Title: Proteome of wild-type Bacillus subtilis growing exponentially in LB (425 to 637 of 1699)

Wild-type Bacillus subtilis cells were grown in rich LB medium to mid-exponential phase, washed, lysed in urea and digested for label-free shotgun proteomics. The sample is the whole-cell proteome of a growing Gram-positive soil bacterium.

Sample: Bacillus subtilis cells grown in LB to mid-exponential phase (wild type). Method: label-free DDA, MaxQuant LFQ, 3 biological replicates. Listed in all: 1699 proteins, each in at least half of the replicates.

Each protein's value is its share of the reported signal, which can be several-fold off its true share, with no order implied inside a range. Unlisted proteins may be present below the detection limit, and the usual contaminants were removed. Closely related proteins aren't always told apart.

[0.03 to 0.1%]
Chemotaxis protein CheV (cheV)
ATP-dependent protease ATPase subunit ClpY (clpY)
GTP cyclohydrolase 1 (folE)
Homoserine dehydrogenase (hom)
33 kDa chaperonin (hslO)
Penicillin-binding protein 3 (pbpC)
Phosphate acyltransferase (plsX)
Peptide chain release factor 2 (prfB)
Peptidyl-tRNA hydrolase (pth)
Bifunctional protein PyrR (pyrR)
Ribosome-binding factor A (rbfA)
Probable dual-specificity RNA methyltransferase RlmN (rlmN)
Ribonuclease 3 (rnc)
Small ribosomal subunit protein uS14B (rpsN1)
Arginine decarboxylase (speA)
Dihydropteroate synthase (sul)
Teichoic acid poly(glycerol phosphate) polymerase (tagF)
tRNA threonylcarbamoyladenosine dehydratase (tcdA)
L-cystine-binding protein TcyA (tcyA)
PTS system trehalose-specific EIIBC component (treP)
Transcriptional regulatory protein WalR (walR)
Phage shock protein A homolog (ydjF)
Uncharacterized zinc protease YmxG (ymxG)
Uncharacterized ABC transporter ATP-binding protein YybJ (yybJ)

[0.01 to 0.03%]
Adenine deaminase (adeC)
Alanine racemase 1 (alr1)
Aminopeptidase AmpS (ampS)
3-dehydroquinate synthase (aroB)
Bacilliredoxin reductase Bdr (bdr)
Lipoamide acyltransferase component of branched-chain alpha-keto acid dehydrogenase complex (bfmBB)
Dihydrolipoyl dehydrogenase (bfmBC)
Bacilliredoxin BrxB (brxB)
Cephalosporin-C deacetylase (cah)
Chemotaxis protein CheA (cheA)
Chemotaxis protein methyltransferase (cheR)
Putative competence-damage inducible protein (cinA)
Coproporphyrin III ferrochelatase (cpfC)
4-hydroxy-tetrahydrodipicolinate reductase (dapB)
Probable N-acetyl-LL-diaminopimelate aminotransferase (dapX)
ATP-dependent RNA helicase DbpA (dbpA)
Peptide deformylase 2 (defB)
Protein DegV (degV)
2,3-dihydro-2,3-dihydroxybenzoate dehydrogenase (dhbA)
2,3-dihydroxybenzoate-AMP ligase (dhbE)
Dimodular nonribosomal peptide synthase (dhbF)
Probable tRNA-dihydrouridine synthase 2 (dus2)
1-deoxy-D-xylulose-5-phosphate synthase (dxs)
Iron uptake system component EfeM (efeM)
Carboxylesterase (est)
3-hydroxyacyl-[acyl-carrier-protein] dehydratase FabZ (fabZ)
Fructose-1,6-bisphosphatase class 3 (fbp)
Iron(3+)-hydroxamate-binding protein FhuD (fhuD)
Flagellar basal-body rod protein FlgG (flgG)
PTS system fructose-specific EIIABC component (fruA)
1-phosphofructokinase (fruK)
Cell division protein FtsA (ftsA)
Glycine cleavage system H protein (gcvH)
Fructose-1,6-bisphosphatase class 2 (glpX)
Gluconokinase (gntK)
Cell cycle protein GpsB (gpsB)
Heme-based aerotactic transducer HemAT (hemAT)
Uroporphyrinogen decarboxylase (hemE)
Histidinol-phosphate aminotransferase (hisC)
HPr kinase/phosphorylase (hprK)
8-amino-7-oxononanoate synthase 1 (kbl)
Ktr system potassium uptake protein C (ktrC)
Octanoyltransferase LipM (lipM)
Diaminopimelate decarboxylase (lysA)
N-acetylmuramoyl-L-alanine amidase LytC (lytC)
Probable peptidoglycan endopeptidase LytE (lytE)
Peptidoglycan endopeptidase LytF (lytF)
Methionine aminopeptidase 2 (mapB)
Methyl-accepting chemotaxis protein McpA (mcpA)
Methyl-accepting chemotaxis protein McpB (mcpB)
Methionine import ATP-binding protein MetN (metN)
Septum site-determining protein MinD (minD)
UDP-N-acetylglucosamine 2-epimerase (mnaA)
tRNA modification GTPase MnmE (mnmE)
Cell shape-determining protein MreC (mreC)
Metalloregulation DNA-binding stress protein (mrgA)
PTS system mannitol-specific EIICB component (mtlA)
Transcription attenuation protein MtrB (mtrB)
UDP-N-acetylglucosamine 1-carboxyvinyltransferase 2 (murAB)
DNA mismatch repair protein MutS (mutS)
Putative endonuclease MutS2 (mutSB)
NADPH dehydrogenase (namA)
Endoribonuclease EndoA (ndoA)
Probable endonuclease 4 (nfo)
FMN reductase (NADPH) (nfrA1)
Transcription antitermination protein NusB (nusB)
DNA topoisomerase 4 subunit A (parC)
Cystathionine beta-lyase PatB (patB)
Penicillin-binding protein 4 (pbpD)
Pyridoxal 5'-phosphate synthase subunit PdxT (pdxT)
Uncharacterized phosphatase PhoE (phoE)
1-acyl-sn-glycerol-3-phosphate acyltransferase (plsC)
DNA polymerase I (polA)
NAD kinase 1 (ppnKA)
Glutamate 5-kinase 1 (proB)
Purine biosynthesis transcriptional repressor PurR (purR)
Formate-dependent phosphoribosylglycinamide formyltransferase (purT)
Formyltetrahydrofolate deformylase (purU)
NADPH-dependent 7-cyano-7-deazaguanine reductase (queF)
Glutamate racemase 1 (racE)
GTP pyrophosphokinase (relA)
Extracellular matrix regulatory protein A (remA)
Transcriptional regulatory protein ResD (resD)
Riboflavin biosynthesis protein RibBA (ribBA)
2-iminobutanoate/2-iminopropanoate deaminase (ridA)
Ribosome maturation factor RimM (rimM)
Ribosomal large subunit pseudouridine synthase B (rluB)
Ribonuclease R (rnr)
Repressor Rok (rok)
Large ribosomal subunit protein bL35 (rpmI)
Small ribosomal subunit protein bS21 (rpsU)
Rqc2 homolog RqcH (rqcH)
RsbT co-antagonist protein RsbRA (rsbRA)
RsbT co-antagonist protein RsbRB (rsbRB)
Anti-sigma-B factor antagonist (rsbV)
Serine-protein kinase RsbW (rsbW)
Ribosomal RNA small subunit methyltransferase A (rsmA)
Probable ribosomal RNA small subunit methyltransferase B (rsmB)
Ribosomal RNA small subunit methyltransferase G (rsmG)
Ribosomal RNA small subunit methyltransferase H (rsmH)
Sulfate adenylyltransferase (sat)
Probable L-serine dehydratase, beta chain (sdaAB)
Cell division protein SepF (sepF)
Chromosome partition protein Smc (smc)
Stage 0 sporulation protein A (spo0A)
Stage 0 sporulation protein J (spo0J)
Putative septation protein SpoVG (spoVG)
Stage V sporulation protein S (spoVS)
Uncharacterized protein SufA (sufA)
Zinc-dependent sulfurtransferase SufU (sufU)
Sublancin immunity protein SunI (sunI)
Swarming motility protein SwrC (swrC)
Polyisoprenyl-teichoic acid--peptidoglycan teichoic acid transferase TagT (tagT)
Polyisoprenyl-teichoic acid--peptidoglycan teichoic acid transferase TagU (tagU)
Threonine synthase (thrC)
DNA topoisomerase 1 (topA)
DNA topoisomerase 3 (topB)
tRNA hydroxylation protein P2 (trhP2)
tRNA (guanine-N(7)-)-methyltransferase (trmB)
tRNA (adenine(22)-N(1))-methyltransferase (trmK)
tRNA 5-hydroxyuridine methyltransferase (trmR)
tRNA N6-adenosine threonylcarbamoyltransferase (tsaD)
UvrABC system protein A (uvrA)
Cell wall-associated protease (wprA)
Putative TrmH family tRNA/rRNA methyltransferase YacO (yacO)
Putative monooxygenase YcnE (ycnE)
Probable tartrate dehydrogenase/decarboxylase (ycsA)
Uncharacterized ABC transporter ATP-binding protein YdbJ (ydbJ)
Thioredoxin-like protein YdbP (ydbP)
Uncharacterized protein YdcI (ydcI)
Type II methyltransferase M1.BsuMI (ydiO)
Type II methyltransferase M2.BsuMI (ydiP)
Type II restriction enzyme BsuMI component YdiS (ydiS)
Uncharacterized sugar kinase YdjE (ydjE)
Probable transcriptional regulatory protein YeeI (yeeI)
Uncharacterized protein YerC (yerC)
Uncharacterized lipoprotein YerH (yerH)
UPF0435 protein YfkK (yfkK)
Peroxiredoxin Bcp (ygaF)
Probable metallo-hydrolase YhfI (yhfI)
Uncharacterized sugar epimerase YhfK (yhfK)
Nucleotide-binding protein BSU11020 (yitK)
Putative phosphoesterase YjcG (yjcG)
Uncharacterized protein YjjA (yjjA)
Uncharacterized protein YjoA (yjoA)
Uncharacterized ATPase YjoB (yjoB)
Uncharacterized acyl-CoA thioester hydrolase YkhA (ykhA)
Putative dipeptidase YkvY (ykvY)
Uncharacterized protein YloU (yloU)
Probable inactive metalloprotease YmfF (ymfF)
Uncharacterized zinc protease YmfH (ymfH)
Uncharacterized protein YnbB (ynbB)
Uncharacterized protein YndB (yndB)
Putative carboxypeptidase YodJ (yodJ)
Uncharacterized protein YoeB (yoeB)
Uncharacterized protein YojN (yojN)
Uncharacterized protein YpgR (ypgR)
Putative RNA methyltransferase YpsC (ypsC)
Carboxypeptidase 1 (ypwA)
Uncharacterized protein YqaP (yqaP)
Uncharacterized protein YqeY (yqeY)
Putative pyruvate, phosphate dikinase regulatory protein (yqfL)
GTP cyclohydrolase 1 type 2 homolog (yqfO)
Probable metallo-hydrolase YqgX (yqgX)
Probable NADH-dependent flavin oxidoreductase YqiG (yqiG)
Putative cysteine protease YraA (yraA)
Putative formate dehydrogenase YrhE (yrhE)
Uncharacterized protein YslB (yslB)
Putative dipeptidase YtjP (ytjP)
Putative aminopeptidase YtoP (ytoP)
UPF0354 protein YtpQ (ytpQ)
Protein YtsP (ytsP)
Uncharacterized protein YuaE (yuaE)
Putative aminotransferase YugH (yugH)
Uncharacterized protein YurQ (yurQ)
Uncharacterized protein YusI (yusI)
5'-nucleotidase YutF (yutF)
Uncharacterized membrane protein YvbJ (yvbJ)
Nucleotide-binding protein YvcJ (yvcJ)
Probable 2-ketogluconate reductase (yvcT)
Uncharacterized protein YvfG (yvfG)
Uncharacterized oxidoreductase YvrD (yvrD)
Uncharacterized protein YwbC (ywbC)
Uncharacterized protein YwhD (ywhD)
Putative sugar phosphate isomerase YwlF (ywlF)
5-amino-6-(5-phospho-D-ribitylamino)uracil phosphatase YwtE (ywtE)
Uncharacterized protein YycC (yycC)
Uncharacterized metallophosphoesterase-like protein YydB (yydB)
Uncharacterized protein YydD (yydD)